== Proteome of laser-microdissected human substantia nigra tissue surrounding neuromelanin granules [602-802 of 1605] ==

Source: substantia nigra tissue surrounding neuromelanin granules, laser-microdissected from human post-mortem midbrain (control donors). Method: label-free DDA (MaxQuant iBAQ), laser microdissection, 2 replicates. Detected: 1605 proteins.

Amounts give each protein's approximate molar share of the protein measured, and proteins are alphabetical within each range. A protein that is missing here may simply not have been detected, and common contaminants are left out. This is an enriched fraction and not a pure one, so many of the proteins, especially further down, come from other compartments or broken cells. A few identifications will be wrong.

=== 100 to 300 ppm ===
AMPH (Amphiphysin): usual location: cytoplasmic vesicle and secretory vesicle; ATP6V1F (V-type proton ATPase subunit F): usual location: cytoplasmic vesicle and secretory vesicle; ATP6V1G1 (V-type proton ATPase subunit G 1): usual location: apical cell membrane; AUH (Methylglutaconyl-CoA hydratase, mitochondrial): usual location: mitochondrion; CCT7 (T-complex protein 1 subunit eta): usual location: cytoplasm; CMPK1 (UMP-CMP kinase): usual location: nucleus and cytoplasm; CMTM5 (CKLF-like MARVEL transmembrane domain-containing protein 5): usual location: membrane; DDX23 (Probable ATP-dependent RNA helicase DDX23): usual location: nucleus and chromosome; EEF1B2 (Elongation factor 1-beta); EFHD2 (EF-hand domain-containing protein D2): usual location: membrane raft; EIF4A1 (Eukaryotic initiation factor 4A-I): usual location: cytoplasm and perinuclear region; EPDR1 (Mammalian ependymin-related protein 1): usual location: lysosome and secreted; FGB (Fibrinogen beta chain): usual location: secreted; GNAS (Guanine nucleotide-binding protein G(s) subunit alpha isoforms short): usual location: cell membrane; HADH (Hydroxyacyl-coenzyme A dehydrogenase, mitochondrial): usual location: mitochondrion; HNRNPA2B1 (Heterogeneous nuclear ribonucleoproteins A2/B1): usual location: nucleus and nucleoplasm; HSPA4 (Heat shock 70 kDa protein 4): usual location: cytoplasm; MAPRE2 (Microtubule-associated protein RP/EB family member 2): usual location: cytoplasm and cytoskeleton; NAP1L4 (Nucleosome assembly protein 1-like 4): usual location: nucleus and cytoplasm; NDRG1 (Protein NDRG1): usual location: cytoplasm and cytosol; NDUFB9 (NADH dehydrogenase [ubiquinone] 1 beta subcomplex subunit 9): usual location: mitochondrion; NDUFS4 (NADH dehydrogenase [ubiquinone] iron-sulfur protein 4, mitochondrial): usual location: mitochondrion; NEDD8 (Ubiquitin-like protein NEDD8): usual location: nucleus; ORM1 (Alpha-1-acid glycoprotein 1): usual location: secreted; PALM (Paralemmin-1): usual location: cell membrane and cell projection; PDE1B (Dual specificity calcium/calmodulin-dependent 3',5'-cyclic nucleotide phosphodiesterase 1B): usual location: cytoplasm and cytosol.
PLPP3 (Phospholipid phosphatase 3): usual location: cell membrane and basolateral cell membrane; PPIB (Peptidyl-prolyl cis-trans isomerase B): usual location: virion and endoplasmic reticulum; PPP1R14A (Protein phosphatase 1 regulatory subunit 14A): usual location: cytoplasm; PPP1R7 (Protein phosphatase 1 regulatory subunit 7): usual location: nucleus; PRKACB (cAMP-dependent protein kinase catalytic subunit beta): usual location: cytoplasm and cell membrane; PSMA3 (Proteasome subunit alpha type-3): usual location: cytoplasm and nucleus; PSMA7 (Proteasome subunit alpha type-7): usual location: cytoplasm and nucleus; PSMB2 (Proteasome subunit beta type-2): usual location: cytoplasm and nucleus; RAB3D (Ras-related protein Rab-3D): usual location: cell membrane; RAB5B (Ras-related protein Rab-5B): usual location: cell membrane and early endosome membrane; RPS6 (Small ribosomal subunit protein eS6): usual location: cytoplasm and nucleus; SERPINB6 (Serpin B6): usual location: cytoplasm; TNC (Tenascin): usual location: secreted and extracellular space; TTR (Transthyretin): usual location: secreted and cytoplasm; UGP2 (UTP--glucose-1-phosphate uridylyltransferase): usual location: cytoplasm; USP5 (Ubiquitin carboxyl-terminal hydrolase 5): usual location: cytoplasm and stress granule.

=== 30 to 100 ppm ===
ACAA2 (3-ketoacyl-CoA thiolase, mitochondrial): usual location: mitochondrion; ACLY (ATP-citrate synthase): usual location: cytoplasm and cytosol; ACTN4 (Alpha-actinin-4): usual location: nucleus and cytoplasm; ACTR3 (Actin-related protein 3): usual location: cytoplasm and cytoskeleton; ADD2 (Beta-adducin): usual location: cytoplasm and cytoskeleton; ADD3 (Gamma-adducin): usual location: cytoplasm and cytoskeleton; AHCYL1/AHCYL2 (S-adenosylhomocysteine hydrolase-like protein 1): usual location: endoplasmic reticulum and cytoplasm; AKAP12 (A-kinase anchor protein 12): usual location: cytoplasm and cell cortex; ALDH1L1 (Cytosolic 10-formyltetrahydrofolate dehydrogenase): usual location: cytoplasm and cytosol; ANK2 (Ankyrin-2): usual location: cytoplasm and cytoskeleton; ANXA7 (Annexin A7); AP2M1 (AP-2 complex subunit mu): usual location: cell membrane and membrane; APEH (Acylamino-acid-releasing enzyme): usual location: cytoplasm; APOA1 (Apolipoprotein A-I): usual location: secreted; APOO (MICOS complex subunit MIC26): usual location: mitochondrion and secreted; ARID4B (AT-rich interactive domain-containing protein 4B): usual location: nucleus and cytoplasm; ARL8A (ADP-ribosylation factor-like protein 8A): usual location: late endosome membrane and lysosome; ARPC2 (Actin-related protein 2/3 complex subunit 2): usual location: cytoplasm and cytoskeleton; ARPC5L (Actin-related protein 2/3 complex subunit 5-like protein): usual location: cytoplasm and cytoskeleton; ARRB1 (Beta-arrestin-1): usual location: cytoplasm and nucleus; ATL1 (Atlastin-1): usual location: endoplasmic reticulum and Golgi; ATP2A2 (Sarcoplasmic/endoplasmic reticulum calcium ATPase 2): usual location: endoplasmic reticulum and sarcoplasmic reticulum membrane; B2M (Beta-2-microglobulin): usual location: secreted and cell surface; BCL2L13 (Bcl-2-like protein 13): usual location: mitochondrion and nucleus; BDH2 (Dehydrogenase/reductase SDR family member 6): usual location: cytoplasm.
BLVRA (Biliverdin reductase A): usual location: cytoplasm and cytosol; BSG (Basigin): usual location: melanosome and cell membrane; CA1 (Carbonic anhydrase 1): usual location: cytoplasm; CACYBP (Calcyclin-binding protein): usual location: nucleus and cytoplasm; CALB1 (Calbindin); CAP2 (Adenylyl cyclase-associated protein 2): usual location: cell membrane; CAPZA2 (F-actin-capping protein subunit alpha-2); CCT5 (T-complex protein 1 subunit epsilon): usual location: cytoplasm and cytoskeleton; CD200 (OX-2 membrane glycoprotein): usual location: cell membrane; CD44 (CD44 antigen): usual location: cell membrane and cell projection; CLIC4 (Chloride intracellular channel protein 4): usual location: cytoplasm and cytoskeleton; CORO1A (Coronin-1A): usual location: cytoplasm and cytoskeleton; CPNE3 (Copine-3): usual location: nucleus and cytoplasm; CRYL1 (Lambda-crystallin homolog): usual location: cytoplasm; CRYZ (Quinone oxidoreductase): usual location: cytoplasm; CZIB (CXXC motif containing zinc binding protein); DCLK1 (Serine/threonine-protein kinase DCLK1); DCTN1 (Dynactin subunit 1): usual location: cytoplasm and cytoskeleton; DCTN3 (Dynactin subunit 3): usual location: cytoplasm and cytoskeleton; DDAH2 (Putative hydrolase DDAH2): usual location: cytoplasm and mitochondrion; DECR1 (2,4-dienoyl-CoA reductase [(3E)-enoyl-CoA-producing], mitochondrial): usual location: mitochondrion; DMTN (Dematin): usual location: cytoplasm and cytosol; DNM2 (Dynamin-2): usual location: cytoplasm and cytoskeleton; DNM3 (dynamin GTPase); EEF2 (Elongation factor 2): usual location: cytoplasm and nucleus.
EHD1 (EH domain-containing protein 1): usual location: recycling endosome membrane and early endosome membrane; EIF4A2 (Eukaryotic initiation factor 4A-II); EIF4H (Eukaryotic translation initiation factor 4H): usual location: cytoplasm and perinuclear region; ELOC (Elongin-C): usual location: nucleus; ENDOD1 (Endonuclease domain-containing 1 protein): usual location: secreted; ERP29 (Endoplasmic reticulum resident protein 29): usual location: endoplasmic reticulum and melanosome; FARSB (Phenylalanine--tRNA ligase beta subunit): usual location: cytoplasm; GAP43 (Neuromodulin): usual location: cell membrane and cell projection; GARS1 (Glycine--tRNA ligase): usual location: cytoplasm and cell projection; GLOD4 (Glyoxalase domain-containing protein 4): usual location: mitochondrion; GMFB (Glia maturation factor beta); GNAZ (Guanine nucleotide-binding protein G(z) subunit alpha): usual location: membrane; GNG4 (Guanine nucleotide-binding protein G(I)/G(S)/G(O) subunit gamma-4): usual location: cell membrane; GNPDA1 (Glucosamine-6-phosphate deaminase 1): usual location: cytoplasm; GPD1 (Glycerol-3-phosphate dehydrogenase [NAD(+)], cytoplasmic): usual location: cytoplasm; GPD1L (Glycerol-3-phosphate dehydrogenase 1-like protein): usual location: cytoplasm; GPX4 (Phospholipid hydroperoxide glutathione peroxidase GPX4): usual location: mitochondrion and cytoplasm; GRB2 (Growth factor receptor-bound protein 2): usual location: nucleus and cytoplasm; GSR (Glutathione reductase, mitochondrial): usual location: mitochondrion and cytoplasm; GSTM1/GSTM4 (Glutathione S-transferase Mu 1): usual location: cytoplasm; HDHD2 (Haloacid dehalogenase-like hydrolase domain-containing protein 2); HINT2 (Adenosine 5'-monophosphoramidase HINT2): usual location: mitochondrion; HNRNPA3 (Heterogeneous nuclear ribonucleoprotein A3): usual location: nucleus; HNRNPC (Heterogeneous nuclear ribonucleoprotein C); HSD17B10 (3-hydroxyacyl-CoA dehydrogenase type-2): usual location: mitochondrion.
HSD17B4 (Peroxisomal multifunctional enzyme type 2): usual location: peroxisome; HSPA4L (Heat shock 70 kDa protein 4L): usual location: cytoplasm and nucleus; HSPB6 (Heat shock protein beta-6): usual location: cytoplasm and nucleus; ISOC1 (Isochorismatase domain-containing protein 1); KGD4 (Alpha-ketoglutarate dehydrogenase component 4): usual location: mitochondrion; KPNB1 (Importin subunit beta-1): usual location: cytoplasm and nucleus; LAMP2 (Lysosome-associated membrane glycoprotein 2): usual location: lysosome and endosome membrane; LAMTOR5 (Ragulator complex protein LAMTOR5): usual location: lysosome and cytoplasm; LANCL2 (LanC-like protein 2): usual location: nucleus and cytoplasm; LAP3 (Cytosol aminopeptidase): usual location: cytoplasm; LMNA (Prelamin-A/C): usual location: nucleus and nucleoplasm; MAP7D2 (MAP7 domain-containing protein 2): usual location: cytoplasm and cytoskeleton; ME1 (NADP-dependent malic enzyme): usual location: cytoplasm; MT-ND4 (NADH-ubiquinone oxidoreductase chain 4): usual location: mitochondrion; MTHFD1 (C-1-tetrahydrofolate synthase, cytoplasmic): usual location: cytoplasm; MYH10 (Myosin-10): usual location: cell projection and lamellipodium; NDUFA12 (NADH dehydrogenase [ubiquinone] 1 alpha subcomplex subunit 12): usual location: mitochondrion; NDUFC2/NDUFC2-KCTD14 (NADH dehydrogenase [ubiquinone] 1 subunit C2): usual location: mitochondrion; NDUFS6 (NADH dehydrogenase [ubiquinone] iron-sulfur protein 6, mitochondrial): usual location: mitochondrion; NDUFS8 (NADH dehydrogenase [ubiquinone] iron-sulfur protein 8, mitochondrial): usual location: mitochondrion; NEGR1 (Neuronal growth regulator 1): usual location: cell membrane; NIPSNAP1 (Protein NipSnap homolog 1): usual location: mitochondrion; NPM1 (Nucleophosmin): usual location: nucleus and nucleolus; NPTN (Neuroplastin): usual location: cell membrane and postsynaptic density; NRAS (GTPase NRas): usual location: cell membrane and Golgi.
NRGN (Neurogranin); OGDH (2-oxoglutarate dehydrogenase complex component E1): usual location: mitochondrion and nucleus; OPA1 (Dynamin-like GTPase OPA1, mitochondrial): usual location: mitochondrion; PC (Pyruvate carboxylase, mitochondrial): usual location: mitochondrion; PCYOX1 (Prenylcysteine oxidase 1): usual location: lysosome; PDHX (Pyruvate dehydrogenase protein X component, mitochondrial): usual location: mitochondrion; PDXP (Chronophin): usual location: cytoplasm and cytosol; PENK (Proenkephalin-A): usual location: cytoplasmic vesicle and secretory vesicle; PFDN5 (Prefoldin subunit 5): usual location: nucleus and cytoplasm; PFDN6 (Prefoldin subunit 6); PIN1 (Peptidyl-prolyl cis-trans isomerase NIMA-interacting 1): usual location: nucleus and cytoplasm; PIP4K2B (Phosphatidylinositol 5-phosphate 4-kinase type-2 beta): usual location: endoplasmic reticulum and cell membrane; PNPO (Pyridoxine-5'-phosphate oxidase); PPP2R1A (Serine/threonine-protein phosphatase 2A 65 kDa regulatory subunit A alpha isoform): usual location: cytoplasm and nucleus; PPT1 (Palmitoyl-protein thioesterase 1): usual location: lysosome and secreted; PRKAR2B (cAMP-dependent protein kinase type II-beta regulatory subunit): usual location: cytoplasm and cell membrane; PRKCB (Protein kinase C beta type): usual location: cytoplasm and nucleus; PRPS1/PRPS1L1 (Ribose-phosphate pyrophosphokinase 1); PSMA2 (Proteasome subunit alpha type-2): usual location: cytoplasm and nucleus; PSMB4 (Proteasome subunit beta type-4): usual location: cytoplasm and nucleus; PSMB5 (Proteasome subunit beta type-5): usual location: cytoplasm and nucleus; PSMB6 (Proteasome subunit beta type-6): usual location: cytoplasm and nucleus; RAB3C (Ras-related protein Rab-3C): usual location: cell membrane; RAB5A (Ras-related protein Rab-5A): usual location: cell membrane and early endosome membrane; RPL13 (Large ribosomal subunit protein eL13): usual location: cytoplasm.
RPL27 (Large ribosomal subunit protein eL27): usual location: cytoplasm and cytosol; RPL6 (Large ribosomal subunit protein eL6): usual location: cytoplasm and cytosol; RPL7A (Large ribosomal subunit protein eL8): usual location: cytoplasm; RPL8 (Large ribosomal subunit protein uL2): usual location: cytoplasm; RPLP0/RPLP0P6 (Large ribosomal subunit protein uL10): usual location: nucleus and cytoplasm; RPS12 (Small ribosomal subunit protein eS12): usual location: cytoplasm and nucleus; RPS15A (Small ribosomal subunit protein uS8): usual location: cytoplasm and nucleus; RPS16 (Small ribosomal subunit protein uS9): usual location: cytoplasm and nucleus; RPS25 (Small ribosomal subunit protein eS25): usual location: cytoplasm; SAR1A (Small COPII coat GTPase SAR1A): usual location: endoplasmic reticulum and Golgi; SDHA (Succinate dehydrogenase [ubiquinone] flavoprotein subunit, mitochondrial): usual location: mitochondrion; SLC1A2 (Excitatory amino acid transporter 2): usual location: cell membrane; SLC1A4 (Neutral amino acid transporter A): usual location: membrane and melanosome; SLC44A1 (Choline transporter-like protein 1): usual location: cell membrane and mitochondrion; SNRPD1 (Small nuclear ribonucleoprotein Sm D1): usual location: cytoplasm and cytosol; SNX3 (Sorting nexin-3): usual location: early endosome and cytoplasmic vesicle; SORD (Sorbitol dehydrogenase): usual location: mitochondrion and cell projection; STRAP (Serine-threonine kinase receptor-associated protein): usual location: cytoplasm and nucleus; STX12 (Syntaxin-12): usual location: endosome membrane and Golgi; STX1A (Syntaxin-1A): usual location: cytoplasmic vesicle and secretory vesicle; STX7 (Syntaxin-7): usual location: early endosome membrane; SUCLG1 (Succinate--CoA ligase [ADP/GDP-forming] subunit alpha, mitochondrial): usual location: mitochondrion; SYNJ1 (Synaptojanin-1): usual location: cytoplasm and perinuclear region; TFG (Protein TFG): usual location: endoplasmic reticulum; TMEM30A (Cell cycle control protein 50A): usual location: membrane and cell membrane.
TMOD2 (Tropomodulin-2): usual location: cytoplasm and cytoskeleton; TOMM22 (Mitochondrial import receptor subunit TOM22 homolog): usual location: mitochondrion; TPD52 (Tumor protein D52); TPM4/TPM2 (Tropomyosin alpha-4 chain): usual location: cytoplasm and cytoskeleton; TTC17 (Tetratricopeptide repeat protein 17): usual location: cytoplasm and cell membrane; TTYH1 (Protein tweety homolog 1): usual location: cell membrane; VPS35 (Vacuolar protein sorting-associated protein 35): usual location: cytoplasm and membrane; YARS1 (Tyrosine--tRNA ligase, cytoplasmic): usual location: cytoplasm and nucleus; YKT6 (Synaptobrevin homolog YKT6): usual location: cytoplasm and cytosol.